# Small ribosomal subunit protein eS7 (Rps7), Mus musculus [P62082] (entries 1 to 284 of 569)

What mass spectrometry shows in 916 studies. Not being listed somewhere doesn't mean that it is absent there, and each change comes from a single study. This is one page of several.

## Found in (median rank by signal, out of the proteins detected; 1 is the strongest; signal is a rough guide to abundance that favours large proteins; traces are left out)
  small cell lung cancer cells [no. 41 of 5700 (1 study)]
  cancer-associated fibroblasts [no. 50 of 5500 (1 study)]
  LSK hematopoietic stem and progenitor cells [no. 29 of 1500 (1 study)]
  cultured microglia [no. 64 of 7000 (1 study)]
  IMG microglial cells [no. 68 of 7700 (2 studies, 33 to 100)]
  BMA3.1A7 cells [no. 63 of 5500 (1 study)]
  MEF cells [no. 63 of 5100 (1 study)]
  mini-oocytes [no. 70 of 6000 (1 study)]
  tenocytes [no. 76 of 6200 (1 study)]
  preCFU-E bone marrow progenitors [no. 65 of 4400 (1 study)]
  embryo head [no. 85 of 7400 (1 study)]
  neural stem cells [no. 60 of 3600 (4 studies, 16 to 530)]
  activated B cells [no. 96 of 7800 (2 studies, 36 to 160)]
  gastruloids [no. 78 of 5000 (1 study)]
  primary myoblasts [no. 80 of 5000 (2 studies, 36 to 120)]
  CD4+ T cells [no. 91 of 6100 (9 studies, middle half 52 to 280)]
  LM3 cells [no. 89 of 5800 (1 study)]
  cardiac endothelial cells [no. 56 of 2100 (1 study)]
  Renca cells [no. 37 of 920 (1 study)]
  Pfa1 cells [no. 79 of 4100 (1 study)]
  neuroblastoma tumor [no. 110 of 8200 (2 studies, 68 to 160)]
  embryonic stem cells [no. 89 of 4900 (26 studies, middle half 50 to 150)]
  somites [no. 110 of 7500 (1 study)]
  neocortex [no. 96 of 5100 (1 study)]
  anterior presomitic mesoderm [no. 120 of 7500 (1 study)]
  granulosa cells [no. 79 of 3200 (1 study)]
  activated T cells [no. 69 of 2300 (1 study)]
  intestinal epithelial cells [no. 120 of 7300 (1 study)]
  osteoclasts [no. 88 of 3400 (1 study)]
  forepaw [no. 89 of 3500 (1 study)]
  alveolar macrophages [no. 99 of 4000 (1 study)]
  posterior presomitic mesoderm [no. 140 of 7400 (1 study)]
  C2C12 cells [no. 120 of 6100 (2 studies, 89 to 160)]
  immortalized bone marrow-derived macrophages [no. 110 of 4400 (5 studies, 80 to 230)]
  J774A.1 cells [no. 120 of 5900 (1 study)]
  hematopoietic progenitor cells [no. 130 of 6600 (1 study)]
  CD8+ T cells [no. 130 of 6500 (15 studies, middle half 93 to 180)]
  cytotoxic T cells [no. 130 of 6600 (5 studies, 120 to 150)]
  CT26 cells [no. 76 of 2100 (1 study)]
  C2C12 myoblasts [no. 69 of 1700 (1 study)]
  BV-2 cells [no. 130 of 6000 (5 studies, 73 to 220)]
  embryonic fibroblasts [no. 120 of 4800 (26 studies, middle half 98 to 230)]
  pancreatic cancer organoids [no. 120 of 5100 (1 study)]
  kidney medullary cells [no. 110 of 4200 (1 study)]
  head [no. 130 of 5800 (1 study)]
  natural killer cells [no. 120 of 4600 (2 studies, 95 to 140)]
  Hoxb8 progenitor cells [no. 120 of 4800 (1 study)]
  pluripotent stem cells [no. 150 of 7000 (1 study)]
  back skin [no. 110 of 3600 (1 study)]
  leukemia stem cells [no. 140 of 6100 (2 studies, 100 to 180)]
  intestinal organoids [no. 120 of 4600 (3 studies, 41 to 310)]
  CLU177 cells [no. 120 of 4100 (1 study)]
  T-cell blasts [no. 120 of 4100 (1 study)]
  Hepa 1-6 cells [no. 140 of 6100 (2 studies, 81 to 210)]
  preMegE bone marrow progenitors [no. 130 of 4200 (1 study)]
  blood progenitor cells [no. 180 of 8300 (1 study)]
  bEnd.3 cells [no. 140 of 5300 (2 studies, 100 to 190)]
  RAW264.7 cells [no. 140 of 4900 (5 studies, 110 to 250)]
  MutuDC cells [no. 160 of 6400 (1 study)]
  forebrain excitatory neurons [no. 140 of 4700 (1 study)]
  stomach [no. 180 of 7700 (3 studies, 130 to 440)]
  calvarial osteoblasts [no. 150 of 4800 (1 study)]
  pancreatic epithelial cells [no. 160 of 5400 (1 study)]
  fetal liver HSPCs [no. 130 of 3800 (1 study)]
  embryonic cerebral cortex [no. 170 of 6200 (2 studies, 97 to 240)]
  Ba/F3 cells [no. 150 of 4900 (3 studies, 52 to 210)]
  CGR8 cells [no. 170 of 6000 (1 study)]
  Hoxb8-derived macrophages [no. 160 of 5100 (2 studies, 120 to 200)]
  cardiac outflow tract [no. 180 of 6200 (1 study)]
  Neuro-2a cells [no. 160 of 5200 (4 studies, 35 to 360)]
  pancreas [no. 96 of 1800 (6 studies, 60 to 380)]
  small intestine [no. 160 of 5200 (3 studies, 78 to 740)]
  spleen [no. 180 of 6100 (13 studies, middle half 150 to 330)]
  iKras PDAC cells [no. 160 of 5100 (1 study)]
  liver sinusoidal endothelial cells [no. 190 of 6500 (1 study)]
  Paneth cells [no. 160 of 4600 (1 study)]
  bone marrow monocytes [no. 150 of 4100 (1 study)]
  retinal progenitor cells [no. 170 of 4700 (1 study)]
  Paneth cells (Mus musculus with Salmonella enterica) [no. 170 of 4600 (1 study)]
  γδT17 cells [no. 190 of 6100 (1 study)]
  NIH-3T3 cells [no. 160 of 4100 (10 studies, middle half 100 to 200)]
  Y1 cells [no. 150 of 3400 (1 study)]
  cortical neurons (Mus musculus with West Nile virus) [no. 180 of 4800 (1 study)]
  spinal cord stem cell cultures [no. 180 of 4900 (1 study)]
  spinal cord macrophages [no. 240 of 8400 (1 study)]
  blastocyst [no. 170 of 4200 (5 studies, 110 to 360)]
  pre-B cells [no. 150 of 3000 (2 studies, 110 to 180)]
  lens [no. 150 of 3100 (2 studies, 70 to 230)]
  pancreatic islets [no. 210 of 5700 (6 studies, 38 to 450)]
  T cells [no. 200 of 5100 (4 studies, 120 to 480)]
  AML cells [no. 210 of 5600 (1 study)]
  activated splenocytes [no. 210 of 5000 (1 study)]
  lineage-negative bone marrow cells [no. 190 of 4000 (1 study)]
  AML12 cells [no. 190 of 4100 (3 studies, 110 to 250)]
  preosteoclasts [no. 220 of 5600 (1 study)]
  dorsal root ganglion [no. 260 of 7900 (3 studies, 91 to 750)]
  reprogrammed hepatocytes [no. 180 of 3800 (1 study)]
  skin [no. 160 of 2600 (4 studies, 98 to 360)]
  GT1-7 cells [no. 190 of 3700 (1 study)]
  peripheral nerve [no. 170 of 2900 (1 study)]
  RAW264.7 cells (Mus musculus with Streptococcus suis) [no. 170 of 2800 (1 study)]
  immortalized macrophages [no. 190 of 3400 (2 studies, 120 to 260)]
  skin fibroblasts [no. 240 of 5400 (1 study)]
  pancreatic cancer cells [no. 280 of 7100 (1 study)]
  muscle stem cells [no. 260 of 5900 (2 studies, 42 to 480)]
  bone marrow pro/pre-B cells [no. 220 of 4200 (1 study)]
  marginal zone B cells [no. 240 of 4900 (1 study)]
  pulmonary artery smooth muscle cells [no. 160 of 2200 (1 study)]
  splenic marginal zone B cells [no. 250 of 4900 (1 study)]
  pericytes [no. 250 of 5000 (1 study)]
  spleen B cells [no. 280 of 5900 (2 studies, 160 to 390)]
  bone marrow stromal cells [no. 100 of 800 (1 study)]
  fibroblasts [no. 290 of 6400 (2 studies, 130 to 450)]
  spermatocytes [no. 300 of 7000 (1 study)]
  mammary tumor cells [no. 190 of 2800 (2 studies, 120 to 260)]
  paw skin [no. 300 of 6900 (2 studies, 180 to 430)]
  colon crypt stem cells [no. 150 of 1600 (1 study)]
  Pfa1 embryonic fibroblasts [no. 160 of 1900 (1 study)]
  C2C12 myotubes [no. 230 of 3700 (4 studies, 92 to 350)]
  epididymal white adipose tissue [no. 280 of 5500 (4 studies, 230 to 1200)]
  spermatogonia [no. 290 of 5900 (2 studies, 270 to 320)]
  Hoxb8-derived neutrophils [no. 240 of 3900 (1 study)]
  KP-1 cells [no. 230 of 3600 (1 study)]
  KPK cells [no. 230 of 3700 (1 study)]
  bone marrow [no. 200 of 2600 (5 studies, 140 to 460)]
  embryo [no. 290 of 5400 (2 studies, 100 to 480)]
  B16-F10 cells [no. 350 of 7400 (1 study)]
  hippocampal neurons [no. 350 of 7300 (2 studies, 280 to 410)]
  naive CD8+ T cells [no. 280 of 4700 (2 studies, 250 to 300)]
  lymph node T cells [no. 350 of 7000 (1 study)]
  mIMCD-3 cells [no. 300 of 5100 (2 studies, 120 to 480)]
  small intestine epithelium [no. 270 of 4200 (2 studies, 200 to 340)]
  Th2 cells [no. 360 of 7200 (2 studies, 120 to 600)]
  colon [no. 250 of 3300 (12 studies, middle half 220 to 320)]
  distal colon [no. 340 of 6000 (1 study)]
  N9 microglia [no. 350 of 6300 (1 study)]
  cecum [no. 280 of 4200 (1 study)]
  gastric epithelial cells [no. 290 of 4400 (1 study)]
  superior mesenteric artery [no. 220 of 2400 (1 study)]
  oocytes and preimplantation embryos [no. 230 of 2600 (1 study)]
  B cells [no. 350 of 6000 (3 studies, 270 to 600)]
  brainstem [no. 320 of 5000 (2 studies, 250 to 380)]
  prostate [no. 250 of 3100 (2 studies, 230 to 270)]
  ileum (Mus musculus with Schistosoma mansoni) [no. 150 of 1100 (1 study)]
  primary neurons [no. 320 of 5000 (2 studies, 120 to 530)]
  lymph node fibroblastic reticular cells [no. 240 of 2800 (1 study)]
  monocytic MDSCs [no. 200 of 1900 (1 study)]
  cortical neurons [no. 320 of 4900 (9 studies, middle half 260 to 430)]
  proximal colon [no. 360 of 5900 (1 study)]
  MPC3 cells [no. 240 of 2500 (1 study)]
  colon secretory progenitor cells [no. 160 of 1100 (1 study)]
  macrophages [no. 350 of 5500 (2 studies, 230 to 460)]
  RIL-175 cells [no. 200 of 1900 (1 study)]
  kidney tubules [no. 370 of 6100 (2 studies, 360 to 370)]
  lung fibroblasts [no. 400 of 7100 (1 study)]
  hippocampal CA pyramidal cell layer [no. 290 of 3800 (1 study)]
  splenic red pulp macrophages [no. 380 of 6400 (1 study)]
  lung tumor-derived cells [no. 200 of 1800 (1 study)]
  cornea (Mus musculus with Homo sapiens) [no. 140 of 830 (1 study)]
  thymus [no. 430 of 7800 (3 studies, 170 to 440)]
  Hoxb8-FL cells [no. 250 of 2600 (1 study)]
  cortical projection neurons [no. 180 of 1400 (1 study)]
  colon tuft cells [no. 140 of 830 (1 study)]
  mast cells [no. 400 of 6600 (1 study)]
  reticulocytes [no. 220 of 2000 (1 study)]
  jejunum [no. 330 of 4500 (4 studies, 140 to 840)]
  peritoneal macrophages [no. 410 of 6800 (1 study)]
  intestine [no. 390 of 6000 (4 studies, 230 to 1600)]
  hippocampal slice culture [no. 210 of 1800 (1 study)]
  bone marrow-derived macrophages (Mus musculus with Mycobacterium avium) [no. 240 of 2100 (1 study)]
  EpH4 cells [no. 220 of 1800 (1 study)]
  Purkinje cells [no. 270 of 2600 (1 study)]
  naive CD4+ T cells [no. 310 of 3500 (4 studies, 81 to 490)]
  glomerulus [no. 340 of 4200 (5 studies, 48 to 1200)]
  muscle-tendon junction [no. 310 of 3400 (1 study)]
  large intestine [no. 460 of 7300 (1 study)]
  colon enterocytes [no. 210 of 1500 (1 study)]
  neural retina [no. 430 of 6200 (2 studies, 340 to 530)]
  ovary [no. 460 of 6900 (2 studies, 170 to 740)]
  cornea [no. 170 of 1000 (2 studies, 120 to 230)]
  colon absorptive progenitor cells [no. 220 of 1600 (1 study)]
  dentate gyrus granule cell layer [no. 340 of 3700 (1 study)]
  round spermatids [no. 430 of 6100 (2 studies, 380 to 480)]
  colonic mucus [no. 220 of 1500 (1 study)]
  germinal vesicle oocytes [no. 340 of 3800 (2 studies, 330 to 360)]
  bone marrow neutrophils [no. 340 of 3700 (4 studies, 230 to 690)]
  calvaria [no. 380 of 4600 (1 study)]
  bone marrow-derived macrophages [no. 340 of 3600 (13 studies, middle half 160 to 450)]
  dentate gyrus [no. 350 of 3800 (2 studies, 320 to 380)]
  liver [no. 380 of 4500 (94 studies, middle half 260 to 550)]
  cardiomyocytes [no. 430 of 5500 (3 studies, 290 to 870)]
  type II pneumocytes [no. 240 of 1600 (1 study)]
  splenic CD4+ T cells [no. 240 of 1700 (1 study)]
  thoracic aorta [no. 400 of 4400 (2 studies, 360 to 430)]
  morula [no. 290 of 2400 (4 studies, 240 to 1800)]
  pancreatic beta cells [no. 310 of 2700 (2 studies, 300 to 320)]
  brain endothelial cells [no. 360 of 3700 (6 studies, 280 to 590)]
  muscle satellite cells [no. 310 of 2700 (1 study)]
  neural progenitor cells [no. 290 of 2400 (3 studies, 57 to 350)]
  late 1-cell embryo [no. 440 of 5200 (2 studies, 370 to 510)]
  testis [no. 450 of 5500 (8 studies, middle half 370 to 560)]
  glomeruli [no. 600 of 9700 (1 study)]
  kidney glomerulus [no. 580 of 8800 (1 study)]
  peritoneal exudate cells [no. 430 of 4700 (1 study)]
  MC3T3 cells [no. 140 of 480 (1 study)]
  Th17 cells [no. 420 of 4600 (2 studies, 93 to 750)]
  microglia [no. 470 of 5600 (10 studies, middle half 280 to 740)]
  lung adenocarcinoma cells [no. 460 of 5500 (1 study)]
  spinal cord neural stem cells [no. 460 of 5400 (1 study)]
  forearm bone [no. 500 of 6400 (1 study)]
  pelvis [no. 490 of 6100 (1 study)]
  NCU10K cells [no. 380 of 3600 (1 study)]
  sublingual gland [no. 400 of 3900 (1 study)]
  MII oocytes [no. 470 of 5200 (3 studies, 420 to 590)]
  bone marrow-derived dendritic cells [no. 350 of 2900 (2 studies, 300 to 410)]
  podocytes [no. 490 of 5500 (2 studies, 450 to 530)]
  E0771 cells [no. 520 of 6000 (1 study)]
  ileum [no. 270 of 1600 (3 studies, 140 to 920)]
  lung tumor [no. 490 of 5000 (2 studies, 330 to 650)]
  skeletal muscle fibers [no. 280 of 1700 (2 studies, 210 to 350)]
  lung [no. 500 of 5000 (21 studies, middle half 290 to 830)]
  gonadal adipose tissue [no. 560 of 6400 (1 study)]
  3T3-L1 adipocytes [no. 380 of 3000 (1 study)]
  intestinal juice [no. 140 of 360 (1 study)]
  NSC-34 cells [no. 560 of 6300 (1 study)]
  submandibular gland [no. 440 of 3900 (1 study)]
  liver endothelial cells [no. 460 of 4100 (1 study)]
  MIN6 cells [no. 550 of 5600 (2 studies, 290 to 800)]
  cortical thymic epithelial cells [no. 400 of 2900 (1 study)]
  induced regulatory T cells [no. 450 of 3800 (1 study)]
  visceral adipose tissue [no. 590 of 6300 (2 studies, 550 to 630)]
  adipose tissue [no. 610 of 6500 (1 study)]
  blood basophils [no. 460 of 3700 (1 study)]
  cortical cultures (Mus musculus with Human alphaherpesvirus 1) [no. 490 of 4100 (1 study)]
  tibialis anterior muscle [no. 340 of 1900 (4 studies, 240 to 460)]
  olfactory bulb [no. 470 of 3600 (3 studies, 390 to 480)]
  skeletal muscle [no. 460 of 3500 (14 studies, middle half 360 to 660)]
  oocytes [no. 350 of 2000 (8 studies, middle half 320 to 470)]
  bone marrow-derived dendritic cells (Mus musculus with Murine coronavirus) [no. 400 of 2600 (1 study)]
  colon epithelium (Mus musculus with Citrobacter rodentium) [no. 630 of 6300 (1 study)]
  tail tendon [no. 380 of 2300 (1 study)]
  frontal cortex [no. 590 of 5400 (2 studies, 490 to 690)]
  spleen T cells [no. 460 of 3300 (1 study)]
  saliva [no. 420 of 2700 (1 study)]
  cerebellum [no. 540 of 4500 (10 studies, middle half 490 to 820)]
  primary hepatocytes [no. 580 of 4900 (2 studies, 220 to 940)]
  alveolar type 2 cells [no. 500 of 3700 (1 study)]
  8-cell embryo [no. 400 of 2400 (3 studies, 330 to 460)]
  kidney [no. 570 of 4500 (27 studies, middle half 440 to 700)]
  brown adipose tissue [no. 530 of 3800 (12 studies, middle half 420 to 860)]
  lens fiber cells [no. 420 of 2300 (1 study)]
  mesangial cells [no. 510 of 3500 (1 study)]
  soleus muscle [no. 570 of 4200 (7 studies, 410 to 1200)]
  blood myeloid cells [no. 680 of 6000 (1 study)]
  cortical astrocytes [no. 550 of 3900 (2 studies, 210 to 880)]
  late 2-cell embryo [no. 640 of 5200 (2 studies, 490 to 790)]
  metaphase II oocytes [no. 370 of 1600 (1 study)]
  cultured hippocampal neurons [no. 600 of 4400 (1 study)]
  triceps brachii muscle [no. 400 of 2000 (1 study)]
  subcutaneous adipose tissue [no. 710 of 6200 (2 studies, 610 to 820)]
  glomerular endothelial cells [no. 580 of 4000 (1 study)]
  liver-recruited macrophages [no. 620 of 4600 (1 study)]
  sciatic nerve [no. 680 of 5500 (6 studies, 300 to 1700)]
  extensor digitorum longus muscle [no. 540 of 3400 (2 studies, 540 to 550)]
  motor cortex [no. 430 of 2100 (1 study)]
  gastrocnemius muscle [no. 530 of 3100 (6 studies, 230 to 940)]
  colon (Mus musculus with Citrobacter rodentium) [no. 660 of 4700 (1 study)]
  kidney (Mus musculus with Mouse kidney parvovirus) [no. 440 of 2100 (1 study)]
  subcutaneous white adipose tissue [no. 760 of 6100 (3 studies, 370 to 980)]
  PMJ2-R cells [no. 190 of 370 (1 study)]
  full-grown oocytes [no. 560 of 3200 (2 studies, 220 to 890)]
  intestinal crypts [no. 610 of 3800 (2 studies, 540 to 670)]
  femur [no. 610 of 3700 (2 studies, 530 to 690)]
  gonadal white adipocytes [no. 900 of 7600 (1 study)]
  spinal cord [no. 590 of 3300 (6 studies, 370 to 1200)]
  cochlea [no. 370 of 1300 (1 study)]
  colon epithelial cells [no. 720 of 4700 (5 studies, 100 to 1100)]
  heart left ventricle [no. 560 of 2900 (7 studies, 230 to 640)]
  heart [no. 620 of 3400 (36 studies, middle half 440 to 850)]
  middle cerebral artery [no. 350 of 1100 (1 study)]
  cortico-hippocampal neurons [no. 660 of 3800 (1 study)]
  intestinal dendritic cells [no. 260 of 580 (1 study)]
  brain [no. 720 of 4400 (44 studies, middle half 500 to 1100)]
  hippocampal graft (Homo sapiens with Mus musculus) [no. 960 of 7600 (1 study)]